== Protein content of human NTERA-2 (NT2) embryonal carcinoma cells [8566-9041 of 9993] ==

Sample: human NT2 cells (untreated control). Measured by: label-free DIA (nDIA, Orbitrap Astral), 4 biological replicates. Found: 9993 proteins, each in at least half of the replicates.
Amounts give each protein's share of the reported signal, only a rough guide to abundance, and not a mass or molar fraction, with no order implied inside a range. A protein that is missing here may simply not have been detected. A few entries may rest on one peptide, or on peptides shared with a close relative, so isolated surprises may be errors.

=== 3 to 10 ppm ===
ACTA1, Actin, alpha skeletal muscle
ACVR1B, Activin receptor type-1B
ADAMTS4, A disintegrin and metalloproteinase with thrombospondin motifs 4
ADCY9, Adenylate cyclase type 9
ADGRA3, Adhesion G protein-coupled receptor A3
ADSS1, Adenylosuccinate synthetase isozyme 1
AR, Androgen receptor
ARHGAP44, Rho GTPase-activating protein 44
ARID4A, AT-rich interactive domain-containing protein 4A
ARMCX4, Armadillo repeat-containing X-linked protein 4
ART5, Ecto-ADP-ribosyltransferase 5
ATP13A2, Polyamine-transporting ATPase 13A2
ATXN7L2, Ataxin-7-like protein 2
B4GALNT3, Beta-1,4-N-acetylgalactosaminyltransferase 3
BORA, Protein aurora borealis
CASD1, N-acetylneuraminate (7)9-O-acetyltransferase
CBY1, Protein chibby homolog 1
CCDC18, Coiled-coil domain-containing protein 18
CDC25A, M-phase inducer phosphatase 1
CEP57, Centrosomal protein of 57 kDa
CEP72, Centrosomal protein of 72 kDa
CHST4, Carbohydrate sulfotransferase 4
CHST7, Carbohydrate sulfotransferase 7
CHSY3, Chondroitin sulfate synthase 3
CNK3/IPCEF1, CNK3/IPCEF1 fusion protein
CNTN2, Contactin-2
COMTD1, Catechol O-methyltransferase domain-containing protein 1
CRACD, Capping protein-inhibiting regulator of actin dynamics
CTBS, Di-N-acetylchitobiase
DEPDC5, GATOR1 complex protein DEPDC5
DLG2, Disks large homolog 2
DMTF1, Cyclin-D-binding Myb-like transcription factor 1
ENG, Endoglin
EPM2AIP1, EPM2A-interacting protein 1
ETV4, ETS translocation variant 4
FAM219B, Protein FAM219B
FARP2, FERM, ARHGEF and pleckstrin domain-containing protein 2
FBXO9, F-box only protein 9
FGFR4, Fibroblast growth factor receptor 4
GPATCH2L, G patch domain-containing protein 2-like
GRAMD4, GRAM domain-containing protein 4
IFFO1, Non-homologous end joining factor IFFO1
IGLON5, IgLON family member 5
INPP5D, Phosphatidylinositol 3,4,5-trisphosphate 5-phosphatase 1
INPP5J, Phosphatidylinositol 4,5-bisphosphate 5-phosphatase A
JMJD4, 2-oxoglutarate and iron-dependent oxygenase JMJD4
KATNBL1, KATNB1-like protein 1
KCNN2, Small conductance calcium-activated potassium channel protein 2
KCTD18, BTB/POZ domain-containing protein KCTD18
KIAA1549, UPF0606 protein KIAA1549
KIT, Mast/stem cell growth factor receptor Kit
KLF12, Krueppel-like factor 12
LAMC2, Laminin subunit gamma-2
LIN52, Protein lin-52 homolog
LMBRD2, G-protein coupled receptor-associated protein LMBRD2
LPIN3, Phosphatidate phosphatase LPIN3
LRRC8B, Volume-regulated anion channel subunit LRRC8B
LSAMP, Limbic system-associated membrane protein
MARCHF7, E3 ubiquitin-protein ligase MARCHF7
MEGF8, Multiple epidermal growth factor-like domains protein 8
MGAT5, Alpha-1,6-mannosylglycoprotein 6-beta-N-acetylglucosaminyltransferase A
NUDT14, Uridine diphosphate glucose pyrophosphatase NUDT14
OTUB2, Ubiquitin thioesterase OTUB2
PATJ, InaD-like protein
PCDH11X, Protocadherin-11 X-linked
PNMA3, Paraneoplastic antigen Ma3
PPP4R4, Serine/threonine-protein phosphatase 4 regulatory subunit 4
PREX2, Phosphatidylinositol 3,4,5-trisphosphate-dependent Rac exchanger 2 protein
RAB3IL1, Guanine nucleotide exchange factor for Rab-3A
RASAL1, RasGAP-activating-like protein 1
RCBTB1, RCC1 and BTB domain-containing protein 1
RENBP, N-acylglucosamine 2-epimerase
RNF168, E3 ubiquitin-protein ligase RNF168
RNF34, E3 ubiquitin-protein ligase RNF34
RSRP1, Arginine/serine-rich protein 1
SAT2, Thialysine N-epsilon-acetyltransferase
SEMA3A, Semaphorin-3A
SEMA4D, Semaphorin-4D
SHB, SH2 domain-containing adapter protein B
SLC23A2, Solute carrier family 23 member 2
SLC25A30, Kidney mitochondrial carrier protein 1
SMIM26, Small integral membrane protein 26
SNAPC1, snRNA-activating protein complex subunit 1
SNAPC3, snRNA-activating protein complex subunit 3
SPIN4, Spindlin-4
SPOP, Speckle-type POZ protein
SRD5A3, Polyprenal reductase
STMN3, Stathmin-3
SUSD2, Sushi domain-containing protein 2
TBC1D8, TBC1 domain family member 8
TCTN1, Tectonic-1
TEDC2, Tubulin epsilon and delta complex protein 2
TENT4A, Terminal nucleotidyltransferase 4A
THBS3, Thrombospondin-3
TNRC18, Trinucleotide repeat-containing gene 18 protein
TSPYL2, Testis-specific Y-encoded-like protein 2
UBXN2A, UBX domain-containing protein 2A
UBXN2B, UBX domain-containing protein 2B
UNC50, Protein unc-50 homolog
UQCC4, Ubiquinol-cytochrome c reductase complex assembly factor 4
USP9Y, Ubiquitin carboxyl-terminal hydrolase 9Y
WDR83OS, PAT complex subunit Asterix
WIPF3, WAS/WASL-interacting protein family member 3
ZCCHC24, Zinc finger CCHC domain-containing protein 24
ZDHHC4, Palmitoyltransferase ZDHHC4
ZNF239, Zinc finger protein 239
ZNF317, Zinc finger protein 317
ZNF32, Zinc finger protein 32
ZNF672, Zinc finger protein 672
ZNF845, Zinc finger protein 845
ZNF85, Zinc finger protein 85
ZNRF1, E3 ubiquitin-protein ligase ZNRF1
ZSCAN2, Zinc finger and SCAN domain-containing protein 2

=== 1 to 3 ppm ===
ABCA3, Phospholipid-transporting ATPase ABCA3
ABHD18, Protein ABHD18
ABTB3, Ankyrin repeat- and BTB/POZ domain-containing protein 3
ACOT4, Peroxisomal succinyl-coenzyme A thioesterase
ACSBG1, Long-chain-fatty-acid--CoA ligase ACSBG1
ADGRE5, Adhesion G protein-coupled receptor E5
AEBP1, Adipocyte enhancer-binding protein 1
AFG1L, AFG1-like ATPase
ALG14, UDP-N-acetylglucosamine transferase subunit ALG14
AMER1, APC membrane recruitment protein 1
AMH, Muellerian-inhibiting factor
ANKRD16, Ankyrin repeat domain-containing protein 16
ANKS6, Ankyrin repeat and SAM domain-containing protein 6
ANO8, Anoctamin-8
AP1S3, AP-1 complex subunit sigma-3
AP5B1, AP-5 complex subunit beta-1
ARHGAP45, Rho GTPase-activating protein 45
ARL10, ADP-ribosylation factor-like protein 10
ARSD, Arylsulfatase D
ATF7IP2, Activating transcription factor 7-interacting protein 2
ATG4D, Cysteine protease ATG4D
ATMIN, ATM interactor
ATXN7L3, Ataxin-7-like protein 3
AUNIP, Aurora kinase A- and ninein-interacting protein
AXIN1, Axin-1
AZIN1, Antizyme inhibitor 1
B3GNTL1, Queuosine-tRNA galactosyltransferase
B4GALNT1, Beta-1,4 N-acetylgalactosaminyltransferase 1
BAHD1, Bromo adjacent homology domain-containing 1 protein
BBS1, BBSome complex member BBS1
BBS9, Protein PTHB1
BCL11A, BCL11 transcription factor A
BEND4, BEN domain-containing protein 4
BEX1, Protein BEX1
BICRAL, BRD4-interacting chromatin-remodeling complex-associated protein-like
BNC2, Zinc finger protein basonuclin-2
BOK, Bcl-2-related ovarian killer protein
BTBD3, BTB/POZ domain-containing protein 3
C1orf115, Required for drug-induced death protein 1
C2CD3, C2 domain-containing protein 3
C3orf18, Uncharacterized protein C3orf18
C6orf136, Uncharacterized protein C6orf136
C6orf89, Bombesin receptor-activated protein C6orf89
CA8, Carbonic anhydrase-related protein
CAPRIN2, Caprin-2
CCDC167, Coiled-coil domain-containing protein 167
CCDC168, Leucine-rich repeat transmembrane protein CCDC168
CCDC8, Coiled-coil domain-containing protein 8
CDKL5, Cyclin-dependent kinase-like 5
CDNF, Cerebral dopamine neurotrophic factor
CENPVL1/CENPVL2, Centromere protein V-like protein 1
CEP104, Centrosomal protein of 104 kDa
CEP89, Centrosomal protein of 89 kDa
CHIC2, Cysteine-rich hydrophobic domain-containing protein 2
CLK1, Dual specificity protein kinase CLK1
COL11A1, Collagen alpha-1(XI) chain
COL4A1, Collagen alpha-1(IV) chain
COL5A1, Collagen alpha-1(V) chain
COL5A2, Collagen alpha-2(V) chain
COQ2, 4-hydroxybenzoate polyprenyltransferase, mitochondrial
CPAP, Centrosomal P4.1-associated protein
CPE, Carboxypeptidase E
CPTP, Ceramide-1-phosphate transfer protein
CRAMP1, Protein cramped-like
CRB2, Protein crumbs homolog 2
CRPPA, D-ribitol-5-phosphate cytidylyltransferase
CSRNP2, Cysteine/serine-rich nuclear protein 2
CTDSP2, Carboxy-terminal domain RNA polymerase II polypeptide A small phosphatase 2
CTTNBP2, Cortactin-binding protein 2
CTXN1, Cortexin-1
CXCL12, Stromal cell-derived factor 1
CYP1B1, Cytochrome P450 1B1
DAGLA, Diacylglycerol lipase-alpha
DCAF12, DDB1- and CUL4-associated factor 12
DCAF8L2, DDB1- and CUL4-associated factor 8-like protein 2
DCBLD1, Discoidin, CUB and LCCL domain-containing protein 1
DCLK2, Serine/threonine-protein kinase DCLK2
DDX60L, Probable ATP-dependent RNA helicase DDX60-like
DEAF1, Deformed epidermal autoregulatory factor 1 homolog
DGKQ, Diacylglycerol kinase theta
DTD2, D-aminoacyl-tRNA deacylase 2
ELFN1, Protein ELFN1
ELK1, ETS domain-containing protein Elk-1
ENTPD4, Ectonucleoside triphosphate diphosphohydrolase 4
EPHA4, Ephrin type-A receptor 4
ESCO1, N-acetyltransferase ESCO1
ESYT3, Extended synaptotagmin-3
EXT1, Exostosin-1
FAAH, Fatty-acid amide hydrolase 1
FAHD2B, Oxaloacetate tautomerase FAHD2B, mitochondrial
FAM110C, Protein FAM110C
FAM118A, Protein FAM118A
FAM135A, Protein FAM135A
FAM200C, Protein FAM200C
FANCF, Fanconi anemia group F protein
FBH1, F-box DNA helicase 1
FBXL3, F-box/LRR-repeat protein 3
FBXO33, F-box only protein 33
FBXW8, F-box/WD repeat-containing protein 8
FER, Tyrosine-protein kinase Fer
FHAD1, Forkhead-associated domain-containing protein 1
FIGNL2, Fidgetin-like protein 2
FLI1, Friend leukemia integration 1 transcription factor
FLRT2, Leucine-rich repeat transmembrane protein FLRT2
FOXO1, Forkhead box protein O1
FOXO3B, Forkhead box protein O3B
FRMD4A, FERM domain-containing protein 4A
FYN, Tyrosine-protein kinase Fyn
FZD3, Frizzled-3
G2E3, G2/M phase-specific E3 ubiquitin-protein ligase
GABRA3, Gamma-aminobutyric acid receptor subunit alpha-3
GALNT16, Polypeptide N-acetylgalactosaminyltransferase 16
GDPD5, Glycerophosphodiester phosphodiesterase domain-containing protein 5
GGNBP2, Gametogenetin-binding protein 2
GLUD2, Glutamate dehydrogenase 2, mitochondrial
GNB5, Guanine nucleotide-binding protein subunit beta-5
GNG11, Guanine nucleotide-binding protein G(I)/G(S)/G(O) subunit gamma-11
GPM6B, Neuronal membrane glycoprotein M6-b
GRAMD1C, Protein Aster-C
GYPC, Glycophorin-C
HACD1, Very-long-chain (3R)-3-hydroxyacyl-CoA dehydratase 1
HACD4, Very-long-chain (3R)-3-hydroxyacyl-CoA dehydratase 4
HAPSTR1, HUWE1-associated protein modifying stress responses 1
HAS3, Hyaluronan synthase 3
HCN4, Potassium/sodium hyperpolarization-activated cyclic nucleotide-gated channel 4
HEG1, Protein HEG homolog 1
HERPUD2, Homocysteine-responsive endoplasmic reticulum-resident ubiquitin-like domain member 2 protein
HEXD, Hexosaminidase D
HEXIM2, Protein HEXIM2
HPSE, Heparanase
HS6ST1, Heparan-sulfate 6-O-sulfotransferase 1
HTD2, Hydroxyacyl-thioester dehydratase type 2, mitochondrial
HTRA3, Serine protease HTRA3
IFFO2, Intermediate filament family orphan 2
IFT80, Intraflagellar transport protein 80 homolog
IPMK, Inositol polyphosphate multikinase
IPPK, Inositol-pentakisphosphate 2-kinase
IQCJ-SCHIP1, IQCJ-SCHIP1 readthrough transcript protein
IRF6, Interferon regulatory factor 6
ITPRIPL2, Inositol 1,4,5-trisphosphate receptor-interacting protein-like 2
KCTD17, BTB/POZ domain-containing protein KCTD17
KCTD20, BTB/POZ domain-containing protein KCTD20
KIAA0513, Uncharacterized protein KIAA0513
KIAA1958, Uncharacterized protein KIAA1958
KIF17, Kinesin-like protein KIF17
KIF21B, Kinesin-like protein KIF21B
KLF13, Krueppel-like factor 13
KLHL23, Kelch-like protein 23
KMO, Kynurenine 3-monooxygenase
KMT5B, Histone-lysine N-methyltransferase KMT5B
KREMEN2, Kremen protein 2
KXD1, KxDL motif-containing protein 1
LDOC1, Protein LDOC1
LIPT1, Lipoyl amidotransferase LIPT1, mitochondrial
LMBRD1, Lysosomal cobalamin transport escort protein LMBD1
LONRF3, LON peptidase N-terminal domain and RING finger protein 3
LRIG3, Leucine-rich repeats and immunoglobulin-like domains protein 3
LRRTM4, Leucine-rich repeat transmembrane neuronal protein 4
LZTR1, Leucine-zipper-like transcriptional regulator 1
LZTS2, Leucine zipper putative tumor suppressor 2
MAF1, Repressor of RNA polymerase III transcription MAF1 homolog
MAFF, Transcription factor MafF
MAGEF1, Melanoma-associated antigen F1
MAP3K11, Mitogen-activated protein kinase kinase kinase 11
MAP3K21, Mitogen-activated protein kinase kinase kinase 21
MATN2, Matrilin-2
MBP, Myelin basic protein
MCPH1, Microcephalin
MFSD12, Major facilitator superfamily domain-containing protein 12
MICALL2, MICAL-like protein 2
MIGA1, Mitoguardin 1
MKNK1, MAP kinase-interacting serine/threonine-protein kinase 1
MMP25, Matrix metalloproteinase-25
MMP28, Matrix metalloproteinase-28
MOCOS, Molybdenum cofactor sulfurase
MREG, Melanoregulin
MROH1, Maestro heat-like repeat-containing protein family member 1
MYCN, N-myc proto-oncogene protein
MYH3, Myosin-3
N4BP2L2, NEDD4-binding protein 2-like 2
NAALAD2, N-acetylated-alpha-linked acidic dipeptidase 2
NABP1, SOSS complex subunit B2
NEK6, Serine/threonine-protein kinase Nek6
NEURL4, Neuralized-like protein 4
NFE2L3, Nuclear factor erythroid 2-related factor 3
NGEF, Ephexin-1
NHLRC3, NHL repeat-containing protein 3
NID2, Nidogen-2
NIPA1, Magnesium transporter NIPA1
NLGN3, Neuroligin-3
NOVA2, RNA-binding protein Nova-2
NPRL2, GATOR1 complex protein NPRL2
NR4A3, Nuclear receptor subfamily 4 group A member 3
NRXN3, Neurexin-3
NXT2, NTF2-related export protein 2
OGG1, N-glycosylase/DNA lyase
OLFM1, Noelin
OLFML2A, Olfactomedin-like protein 2A
ORMDL3, ORM1-like protein 3
OSBPL7, Oxysterol-binding protein-related protein 7
OSCP1, Protein OSCP1
OXLD1, Oxidoreductase-like domain-containing protein 1
PACSIN1, Protein kinase C and casein kinase substrate in neurons protein 1
PAK6, Serine/threonine-protein kinase PAK 6
PARP9, Protein mono-ADP-ribosyltransferase PARP9
PARPBP, PCNA-interacting partner
PCDH8, Protocadherin-8
PCDHB8, Protocadherin beta-8
PDE1B, Dual specificity calcium/calmodulin-dependent 3',5'-cyclic nucleotide phosphodiesterase 1B
PDE3A, cGMP-inhibited 3',5'-cyclic phosphodiesterase 3A
PDGFA, Platelet-derived growth factor subunit A
PELI1, E3 ubiquitin-protein ligase pellino homolog 1
PER3, Period circadian protein homolog 3
PHF1, PHD finger protein 1
PIGA, Phosphatidylinositol N-acetylglucosaminyltransferase subunit A
PITPNM2, Membrane-associated phosphatidylinositol transfer protein 2
PLCXD1, PI-PLC X domain-containing protein 1
PLEKHH1, Pleckstrin homology domain-containing family H member 1
PLEKHH3, Pleckstrin homology domain-containing family H member 3
PLPPR3, Phospholipid phosphatase-related protein type 3
PLXDC2, Plexin domain-containing protein 2
PLXNA4, Plexin-A4
PLXNC1, Plexin-C1
PNMA8B, Paraneoplastic antigen-like protein 8B
POC1B, POC1 centriolar protein homolog B
PODXL2, Podocalyxin-like protein 2
POLM, DNA-directed DNA/RNA polymerase mu
PRICKLE2, Prickle-like protein 2
PSD3, PH and SEC7 domain-containing protein 3
PSEN2, Presenilin-2
PTP4A1, Protein tyrosine phosphatase type IVA 1
PTPN3, Tyrosine-protein phosphatase non-receptor type 3
PTX3, Pentraxin-related protein PTX3
PWWP2B, PWWP domain-containing protein 2B
R3HDM2, R3H domain-containing protein 2
RASL12, Ras-like protein family member 12
RASSF7, Ras association domain-containing protein 7
RBM18, Probable RNA-binding protein 18
RBP7, Retinoid-binding protein 7
RCHY1, RING finger and CHY zinc finger domain-containing protein 1
RCN3, Reticulocalbin-3
REXO5, RNA exonuclease 5
RGPD2, RANBP2-like and GRIP domain-containing protein 2
RGS2, Regulator of G-protein signaling 2
RGS20, Regulator of G-protein signaling 20
RIMS3, Regulating synaptic membrane exocytosis protein 3
RND2, Rho-related GTP-binding protein RhoN
RND3, Rho-related GTP-binding protein RhoE
RNF11, RING finger protein 11
RNF115, E3 ubiquitin-protein ligase RNF115
RNF166, E3 ubiquitin-protein ligase RNF166
RNF8, E3 ubiquitin-protein ligase RNF8
RPGR, X-linked retinitis pigmentosa GTPase regulator
SCAND1, SCAN domain-containing protein 1
SDC3, Syndecan-3
SDK1, Protein sidekick-1
SECISBP2L, Selenocysteine insertion sequence-binding protein 2-like
SEL1L3, Protein sel-1 homolog 3
SEMA7A, Semaphorin-7A
SFT2D1, Vesicle transport protein SFT2A
SGPP1, Sphingosine-1-phosphate phosphatase 1
SGSM3, Small G protein signaling modulator 3
SH3BP2, SH3 domain-binding protein 2
SH3PXD2A, SH3 and PX domain-containing protein 2A
SHC3, SHC-transforming protein 3
SHQ1, Protein SHQ1 homolog
SLC15A3, Solute carrier family 15 member 3
SLC25A52, Mitochondrial nicotinamide adenine dinucleotide transporter SLC25A52
SLC29A2, Equilibrative nucleoside transporter 2
SLC35A1, CMP-sialic acid transporter
SLC35B3, Adenosine 3'-phospho 5'-phosphosulfate transporter 2
SLC41A1, Solute carrier family 41 member 1
SMO, Protein smoothened
SNX10, Sorting nexin-10
SOD3, Extracellular superoxide dismutase [Cu-Zn]
SOWAHD, Ankyrin repeat domain-containing protein SOWAHD
SOX12, Transcription factor SOX-12
SP4, Transcription factor Sp4
SPATA13, Spermatogenesis-associated protein 13
SPIDR, DNA repair-scaffolding protein
SS18L1, Calcium-responsive transactivator
SSH1, Protein phosphatase Slingshot homolog 1
STRIP2, Striatin-interacting protein 2
SYNE4, Nesprin-4
TAB3, TGF-beta-activated kinase 1 and MAP3K7-binding protein 3
TANC2, Protein TANC2
TASP1, Threonine aspartase 1
TBC1D10A, TBC1 domain family member 10A
TBL1Y, F-box-like/WD repeat-containing protein TBL1Y
TCF4, Transcription factor 4
TET1, Methylcytosine dioxygenase TET1
THAP9, DNA transposase THAP9
TINF2, TERF1-interacting nuclear factor 2
TMC7, Transmembrane channel-like protein 7
TMCO3, Transmembrane and coiled-coil domain-containing protein 3
TMCO6, Transmembrane and coiled-coil domain-containing protein 6
TMEM120B, Transmembrane protein 120B
TMEM127, Transmembrane protein 127
TMEM168, Transmembrane protein 168
TMEM183A, Transmembrane protein 183A
TMEM200A, Transmembrane protein 200A
TMEM268, Transmembrane protein 268
TMEM39B, Transmembrane protein 39B
TNFRSF12A, Tumor necrosis factor receptor superfamily member 12A
TPCN2, Two pore channel protein 2
TRAF3, TNF receptor-associated factor 3
TRAF5, TNF receptor-associated factor 5
TRIL, TLR4 interactor with leucine rich repeats
TRIM37, E3 ubiquitin-protein ligase TRIM37
TRPV4, Transient receptor potential cation channel subfamily V member 4
TSPAN7, Tetraspanin-7
TTC3, E3 ubiquitin-protein ligase TTC3
TTC31, Tetratricopeptide repeat protein 31
TTC39A, Tetratricopeptide repeat protein 39A
TTLL4, Tubulin monoglutamylase TTLL4
TYSND1, Peroxisomal leader peptide-processing protease
UBE2F, NEDD8-conjugating enzyme UBE2F
UBL3, Ubiquitin-like protein 3
UMAD1, UBAP1-MVB12-associated (UMA)-domain containing protein 1
USP21, Ubiquitin carboxyl-terminal hydrolase 21
USP30, Ubiquitin carboxyl-terminal hydrolase 30
USP31, Ubiquitin carboxyl-terminal hydrolase 31
VHL, von Hippel-Lindau disease tumor suppressor
VPS13B, Intermembrane lipid transfer protein VPS13B
WHRN, Whirlin
WWC1, Protein KIBRA
XKR6, XK-related protein 6
ZBED4, Zinc finger BED domain-containing protein 4
ZBTB3, Zinc finger and BTB domain-containing protein 3
ZC3H10, Zinc finger CCCH domain-containing protein 10
ZDHHC6, Palmitoyltransferase ZDHHC6
ZEB2, Zinc finger E-box-binding homeobox 2
ZFYVE21, Zinc finger FYVE domain-containing protein 21
ZFYVE27, Protrudin
ZGRF1, 5'-3' DNA helicase ZGRF1
ZKSCAN1, Zinc finger protein with KRAB and SCAN domains 1
ZNF174, Zinc finger protein 174
ZNF195, Zinc finger protein 195
ZNF202, Zinc finger protein 202
ZNF205, Transcriptional repressor RHIT
ZNF263, Zinc finger protein 263
ZNF273, Zinc finger protein 273
ZNF282, Zinc finger protein 282
ZNF331, Zinc finger protein 331
ZNF443, Zinc finger protein 443
ZNF460, Zinc finger protein 460
ZNF496, Zinc finger protein 496
ZNF518B, Zinc finger protein 518B
ZNF562, Zinc finger protein 562
ZNF589, Zinc finger protein 589
ZNF611, Zinc finger protein 611
ZNF652, Zinc finger protein 652
ZNF660, Zinc finger protein 660
ZNF689, Zinc finger protein 689
ZNF721, Zinc finger protein 721
ZNF724, Zinc finger protein 724
ZNF738, Zinc finger protein 738
ZNF761, Zinc finger protein 761
ZNF775, Zinc finger protein 775
ZNF777, Zinc finger protein 777
ZNF783, Zinc finger protein 783
ZNF865, Zinc finger protein 865
ZSCAN29, Zinc finger and SCAN domain-containing protein 29